## Homo sapiens LOC128706665 (Alternative protein MKKS)

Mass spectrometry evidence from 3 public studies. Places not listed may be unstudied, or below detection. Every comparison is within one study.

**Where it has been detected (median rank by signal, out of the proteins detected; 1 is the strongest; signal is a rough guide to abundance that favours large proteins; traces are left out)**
* interventricular septum — #1700 of 5400 (1 study)
* heart — #1900 of 4400 (1 study)

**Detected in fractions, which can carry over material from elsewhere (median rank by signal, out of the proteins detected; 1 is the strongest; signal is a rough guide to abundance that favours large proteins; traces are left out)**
* A549 cells, late endosomes (Homo sapiens with Influenza A virus) — #1600 of 7200 (1 study)
* A549 cells, early endosomes (Homo sapiens with Influenza A virus) — #1800 of 7400 (1 study)